Plasmodium falciparum Pre-mRNA-processing protein 45, putative (PF3D7_0218700)

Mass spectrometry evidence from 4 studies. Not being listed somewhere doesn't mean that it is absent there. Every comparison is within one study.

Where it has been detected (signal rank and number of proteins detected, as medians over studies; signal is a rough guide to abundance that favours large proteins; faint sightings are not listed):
* gametocytes [#1400 of 4300 (1 study)]
* cultured cells (Plasmodium falciparum with Homo sapiens) [#1200 of 2500 (1 study)]
* asexual blood stage (Plasmodium falciparum with Homo sapiens) [#2400 of 5900 (1 study)]
* cultured cells [#2000 of 3800 (2 studies, 1500 to 2400)]